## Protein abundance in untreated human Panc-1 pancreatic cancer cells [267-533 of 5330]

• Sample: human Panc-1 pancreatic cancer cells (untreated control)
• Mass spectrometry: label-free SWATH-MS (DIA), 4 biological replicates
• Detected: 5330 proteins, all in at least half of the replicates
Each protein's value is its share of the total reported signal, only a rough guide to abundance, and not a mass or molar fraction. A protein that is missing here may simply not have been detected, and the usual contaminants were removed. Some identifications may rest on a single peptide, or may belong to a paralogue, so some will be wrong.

symbol,name,amount (%)
ATP5MF,"ATP synthase F(0) complex subunit f, mitochondrial",0.067
MT-CO2,Cytochrome c oxidase subunit 2,0.067
CAVIN1,Caveolae-associated protein 1,0.066
SUMO3,Small ubiquitin-related modifier 3,0.066
RPL17,Large ribosomal subunit protein uL22,0.066
CCT6A,T-complex protein 1 subunit zeta,0.066
RPL9,Large ribosomal subunit protein uL6,0.065
PPA1,Inorganic pyrophosphatase,0.065
TKT,Transketolase,0.065
ILF3,Interleukin enhancer-binding factor 3,0.064
RHOA,Transforming protein RhoA,0.064
TBCA,Tubulin-specific chaperone A,0.064
RAC1,Ras-related C3 botulinum toxin substrate 1,0.064
TRIM59,Tripartite motif-containing protein 59,0.064
RB1CC1,RB1-inducible coiled-coil protein 1,0.063
EIF2S1,Eukaryotic translation initiation factor 2 subunit 1,0.062
GSN,Gelsolin,0.062
MYH10,Myosin-10,0.061
CALM1,Calmodulin-1,0.061
HAL,Histidine ammonia-lyase,0.061
RARS1,"Arginine--tRNA ligase, cytoplasmic",0.061
HERC1,Probable E3 ubiquitin-protein ligase HERC1,0.061
RBMX,"RNA-binding motif protein, X chromosome",0.06
SLC3A2,Amino acid transporter heavy chain SLC3A2,0.06
TSPAN14,Tetraspanin-14,0.059
RPS29,Small ribosomal subunit protein uS14,0.059
RAP1B,Ras-related protein Rap-1b,0.059
CSTB,Cystatin-B,0.059
IPO5,Importin-5,0.059
SRSF6,Serine/arginine-rich splicing factor 6,0.058
RPS20,Small ribosomal subunit protein uS10,0.058
SERBP1,SERPINE1 mRNA-binding protein 1,0.058
AGR2,Anterior gradient protein 2 homolog,0.058
SRSF2,Serine/arginine-rich splicing factor 2,0.058
UBE2V1,Ubiquitin-conjugating enzyme E2 variant 1,0.058
ABCB6,ATP-binding cassette sub-family B member 6,0.058
SSR1,Translocon-associated protein subunit alpha,0.058
RPL10,Large ribosomal subunit protein uL16,0.058
PDCD5,Programmed cell death protein 5,0.057
RPL19,Large ribosomal subunit protein eL19,0.057
TXNDC17,Thioredoxin domain-containing protein 17,0.057
SEPTIN9,Septin-9,0.057
PEBP1,Phosphatidylethanolamine-binding protein 1,0.056
EIF3C,Eukaryotic translation initiation factor 3 subunit C,0.056
SFPQ,"Splicing factor, proline- and glutamine-rich",0.056
IQGAP1,Ras GTPase-activating-like protein IQGAP1,0.055
CYC1,"Cytochrome c1, heme protein, mitochondrial",0.055
HADHB,"Trifunctional enzyme subunit beta, mitochondrial",0.055
ARF4,ADP-ribosylation factor 4,0.055
PYGB,"Glycogen phosphorylase, brain form",0.055
ST13,Hsc70-interacting protein,0.055
PYGM,"Glycogen phosphorylase, muscle form",0.054
ARMCX1,Armadillo repeat-containing X-linked protein 1,0.054
RUVBL2,RuvB-like 2,0.054
OLA1,Obg-like ATPase 1,0.054
YWHAE,14-3-3 protein epsilon,0.053
CTSD,Cathepsin D,0.053
DARS1,"Aspartate--tRNA ligase, cytoplasmic",0.053
PSMD2,26S proteasome non-ATPase regulatory subunit 2,0.053
FKBP1A,Peptidyl-prolyl cis-trans isomerase FKBP1A,0.053
CAND1,Cullin-associated NEDD8-dissociated protein 1,0.053
CTTN,Src substrate cortactin,0.053
NCEH1,Neutral cholesterol ester hydrolase 1,0.053
PAICS,Bifunctional phosphoribosylaminoimidazole carboxylase/phosphoribosylaminoimidazole succinocarboxamide synthetase,0.052
PTMS,Parathymosin,0.052
OSGEP,tRNA N6-adenosine threonylcarbamoyltransferase,0.052
TRAP1,"Heat shock protein 75 kDa, mitochondrial",0.052
CNDP2,Cytosolic non-specific dipeptidase,0.052
PSMB2,Proteasome subunit beta type-2,0.052
RAB10,Ras-related protein Rab-10,0.052
PSMA4,Proteasome subunit alpha type-4,0.052
GART,Trifunctional purine biosynthetic protein adenosine-3,0.052
EIF6,Eukaryotic translation initiation factor 6,0.051
USP14,Ubiquitin carboxyl-terminal hydrolase 14,0.051
TPT1,Translationally-controlled tumor protein,0.051
H2AZ1,Histone H2A.Z,0.05
GCN1,Stalled ribosome sensor GCN1,0.05
RPS27L,Ribosomal protein eS27-like,0.05
ATP5PO,"ATP synthase peripheral stalk subunit OSCP, mitochondrial",0.05
PFKP,"ATP-dependent 6-phosphofructokinase, platelet type",0.05
CCAR2,Cell cycle and apoptosis regulator protein 2,0.05
DDX5,Probable ATP-dependent RNA helicase DDX5,0.05
WDR1,WD repeat-containing protein 1,0.049
KBTBD3,Kelch repeat and BTB domain-containing protein 3,0.049
S100A10,Protein S100-A10,0.049
GLO1,Lactoylglutathione lyase,0.049
CD59,CD59 glycoprotein,0.049
PAFAH1B2,Platelet-activating factor acetylhydrolase IB subunit alpha2,0.048
TARS1,"Threonine--tRNA ligase 1, cytoplasmic",0.048
MYH11,Myosin-11,0.048
FUBP1,Far upstream element-binding protein 1,0.048
EIF3F,Eukaryotic translation initiation factor 3 subunit F,0.048
DDX3X,ATP-dependent RNA helicase DDX3X,0.048
RUVBL1,RuvB-like 1,0.048
RPS17,Small ribosomal subunit protein eS17,0.048
SAR1B,Small COPII coat GTPase SAR1B,0.048
HNRNPL,Heterogeneous nuclear ribonucleoprotein L,0.047
ECHS1,"Enoyl-CoA hydratase, mitochondrial",0.047
DYNC1H1,Cytoplasmic dynein 1 heavy chain 1,0.047
CAPZB,F-actin-capping protein subunit beta,0.047
MACROH2A1,Core histone macro-H2A.1,0.047
TRIM28,Transcription intermediary factor 1-beta,0.047
SRSF7,Serine/arginine-rich splicing factor 7,0.046
CUTA,Protein CutA,0.046
EIF4G2,Eukaryotic translation initiation factor 4 gamma 2,0.046
SQOR,"Sulfide:quinone oxidoreductase, mitochondrial",0.046
SEPTIN2,Septin-2,0.046
CNRIP1,CB1 cannabinoid receptor-interacting protein 1,0.046
ANXA1,Annexin A1,0.046
COPA,Coatomer subunit alpha,0.045
PFN2,Profilin-2,0.045
TFRC,Transferrin receptor protein 1,0.045
CDV3,Protein CDV3 homolog,0.045
YWHAG,14-3-3 protein gamma,0.045
PSMA1,Proteasome subunit alpha type-1,0.044
SRM,Spermidine synthase,0.044
SSBP1,"Single-stranded DNA-binding protein, mitochondrial",0.043
PGD,"6-phosphogluconate dehydrogenase, decarboxylating",0.043
UBE2D3,Ubiquitin-conjugating enzyme E2 D3,0.043
CDK1,Cyclin-dependent kinase 1,0.042
BZW1,eIF5-mimic protein 2,0.042
VAT1,Synaptic vesicle membrane protein VAT-1 homolog,0.042
NUTF2,Nuclear transport factor 2,0.042
EIF4A3,Eukaryotic initiation factor 4A-III,0.042
ATP5MG,"ATP synthase F(0) complex subunit g, mitochondrial",0.042
FUS,RNA-binding protein FUS,0.041
SET,Protein SET,0.041
SSBP4,Single-stranded DNA-binding protein 4,0.041
RANBP1,Ran-specific GTPase-activating protein,0.041
SERPINB6,Serpin B6,0.041
NUDC,Nuclear migration protein nudC,0.041
DPYSL2,Dihydropyrimidinase-related protein 2,0.041
PSMD11,26S proteasome non-ATPase regulatory subunit 11,0.041
AK2,"Adenylate kinase 2, mitochondrial",0.041
G6PD,Glucose-6-phosphate 1-dehydrogenase,0.041
BLVRA,Biliverdin reductase A,0.041
CSE1L,Exportin-2,0.04
ITGB1,Integrin beta-1,0.04
COPZ1,Coatomer subunit zeta-1,0.04
NOLC1,Nucleolar and coiled-body phosphoprotein 1,0.04
MSN,Moesin,0.04
CEP135,Centrosomal protein of 135 kDa,0.04
TMSB10,Thymosin beta-10,0.04
PRPH,Peripherin,0.04
USP32,Ubiquitin carboxyl-terminal hydrolase 32,0.04
CCT5,T-complex protein 1 subunit epsilon,0.039
MYOF,Myoferlin,0.039
SKP1,S-phase kinase-associated protein 1,0.039
GNB2,Guanine nucleotide-binding protein G(I)/G(S)/G(T) subunit beta-2,0.039
SND1,Staphylococcal nuclease domain-containing protein 1,0.039
PSMD13,26S proteasome non-ATPase regulatory subunit 13,0.039
TXN,Thioredoxin,0.039
NARS1,"Asparagine--tRNA ligase, cytoplasmic",0.039
ICAM1,Intercellular adhesion molecule 1,0.039
GPI,Glucose-6-phosphate isomerase,0.039
CAPN1,Calpain-1 catalytic subunit,0.039
CNBP,CCHC-type zinc finger nucleic acid binding protein,0.038
PA2G4,Proliferation-associated protein 2G4,0.038
VAPA,Vesicle-associated membrane protein-associated protein A,0.038
KHSRP,Far upstream element-binding protein 2,0.038
EIF4G1,Eukaryotic translation initiation factor 4 gamma 1,0.038
CKB,Creatine kinase B-type,0.038
CAPN2,Calpain-2 catalytic subunit,0.038
DDX6,Probable ATP-dependent RNA helicase DDX6,0.038
HK1,Hexokinase-1,0.038
PRKDC,DNA-dependent protein kinase catalytic subunit,0.038
HM13,Signal peptide peptidase,0.037
SHMT2,"Serine hydroxymethyltransferase, mitochondrial",0.037
STOML2,"Stomatin-like protein 2, mitochondrial",0.037
PYCR1,"Pyrroline-5-carboxylate reductase 1, mitochondrial",0.037
EIF3K,Eukaryotic translation initiation factor 3 subunit K,0.037
TPD52L2,Tumor protein D54,0.037
UQCRC1,"Cytochrome b-c1 complex subunit 1, mitochondrial",0.037
EIF5,Eukaryotic translation initiation factor 5,0.037
CAPNS1,Calpain small subunit 1,0.037
GMPS,GMP synthase [glutamine-hydrolyzing],0.037
UBE2M,NEDD8-conjugating enzyme Ubc12,0.037
APMAP,Adipocyte plasma membrane-associated protein,0.037
NAP1L4,Nucleosome assembly protein 1-like 4,0.036
DCTN2,Dynactin subunit 2,0.036
PHGDH,D-3-phosphoglycerate dehydrogenase,0.036
ARHGDIA,Rho GDP-dissociation inhibitor 1,0.036
RPL36AL,Ribosomal protein eL42-like,0.036
MARS1,"Methionine--tRNA ligase, cytoplasmic",0.036
EIF3B,Eukaryotic translation initiation factor 3 subunit B,0.036
ANXA7,Annexin A7,0.036
SNX3,Sorting nexin-3,0.036
CYB5B,Cytochrome b5 type B,0.036
SARDH,"Sarcosine dehydrogenase, mitochondrial",0.036
EIF3E,Eukaryotic translation initiation factor 3 subunit E,0.035
SARS1,"Serine--tRNA ligase, cytoplasmic",0.035
ATP5F1C,"ATP synthase F(1) complex subunit gamma, mitochondrial",0.035
PSMB4,Proteasome subunit beta type-4,0.035
MYADM,Myeloid-associated differentiation marker,0.035
HYOU1,Hypoxia up-regulated protein 1,0.035
GARS1,Glycine--tRNA ligase,0.035
RAB43,Ras-related protein Rab-43,0.035
TMSB4X,Thymosin beta-4,0.035
ELAVL1,ELAV-like protein 1,0.035
DHX9,ATP-dependent RNA helicase A,0.035
OAT,"Ornithine aminotransferase, mitochondrial",0.034
HADHA,"Trifunctional enzyme subunit alpha, mitochondrial",0.034
UBR5,E3 ubiquitin-protein ligase UBR5,0.034
PRMT1,Protein arginine N-methyltransferase 1,0.034
HLA-A,"HLA class I histocompatibility antigen, A alpha chain",0.034
RPN2,Dolichyl-diphosphooligosaccharide--protein glycosyltransferase subunit 2,0.034
VARS1,Valine--tRNA ligase,0.034
SLIRP,"SRA stem-loop-interacting RNA-binding protein, mitochondrial",0.034
CORO1B,Coronin-1B,0.034
TXNRD1,"Thioredoxin reductase 1, cytoplasmic",0.034
ATP5F1D,"ATP synthase F(1) complex subunit delta, mitochondrial",0.034
ACTR3,Actin-related protein 3,0.034
HNRNPDL,Heterogeneous nuclear ribonucleoprotein D-like,0.034
HNRNPAB,Heterogeneous nuclear ribonucleoprotein A/B,0.034
PDIA4,Protein disulfide-isomerase A4,0.034
GDI1,Rab GDP dissociation inhibitor alpha,0.034
LRRK1,Leucine-rich repeat serine/threonine-protein kinase 1,0.034
DUT,"Deoxyuridine 5'-triphosphate nucleotidohydrolase, mitochondrial",0.034
GOT1,"Aspartate aminotransferase, cytoplasmic",0.034
RPL35A,Large ribosomal subunit protein eL33,0.034
RPL38,Large ribosomal subunit protein eL38,0.033
PSMC2,26S proteasome regulatory subunit 7,0.033
PSMC6,26S proteasome regulatory subunit 10B,0.033
HNRNPF,Heterogeneous nuclear ribonucleoprotein F,0.033
COX4I1,"Cytochrome c oxidase subunit 4 isoform 1, mitochondrial",0.033
PSMA6,Proteasome subunit alpha type-6,0.033
HMGA1,High mobility group protein HMG-I/HMG-Y,0.033
NPEPPS,Puromycin-sensitive aminopeptidase,0.033
SOD2,"Superoxide dismutase [Mn], mitochondrial",0.033
CAD,Multifunctional protein CAD,0.033
DDT,D-dopachrome decarboxylase,0.033
TPM3,Tropomyosin alpha-3 chain,0.033
MATR3,Matrin-3,0.033
FARSB,Phenylalanine--tRNA ligase beta subunit,0.032
CORO1C,Coronin-1C,0.032
HARS1,"Histidine--tRNA ligase, cytoplasmic",0.032
ACLY,ATP-citrate synthase,0.032
DLAT,"Dihydrolipoyllysine-residue acetyltransferase component of pyruvate dehydrogenase complex, mitochondrial",0.032
TOP2A,DNA topoisomerase 2-alpha,0.032
FAF2,FAS-associated factor 2,0.032
IMMT,MICOS complex subunit MIC60,0.032
SRP14,Signal recognition particle 14 kDa protein,0.032
ARCN1,Coatomer subunit delta,0.032
PSMC4,26S proteasome regulatory subunit 6B,0.032
BMP15,Bone morphogenetic protein 15,0.031
HMGB3,High mobility group protein B3,0.031
NME1,Nucleoside diphosphate kinase A,0.031
RPS15,Small ribosomal subunit protein uS19,0.031
PAFAH1B3,Platelet-activating factor acetylhydrolase IB subunit alpha1,0.031
LMAN2,Vesicular integral-membrane protein VIP36,0.031
RPL21,Large ribosomal subunit protein eL21,0.031
TFG,Protein TFG,0.031
PLIN3,Perilipin-3,0.031
JPT2,Jupiter microtubule associated homolog 2,0.031
LMNB2,Lamin-B2,0.031
RAB6A,Ras-related protein Rab-6A,0.031
RALY,RNA-binding protein Raly,0.031
PSMA2,Proteasome subunit alpha type-2,0.031
SFXN1,Sideroflexin-1,0.031
MAT2A,S-adenosylmethionine synthase isoform type-2,0.03
IMPA1,Inositol monophosphatase 1,0.03
H2AC21,Histone H2A type 2-B,0.03
PSMB6,Proteasome subunit beta type-6,0.03
TLN2,Talin-2,0.03
DDX1,ATP-dependent RNA helicase DDX1,0.03
PSMC3,26S proteasome regulatory subunit 6A,0.03
PDLIM1,PDZ and LIM domain protein 1,0.03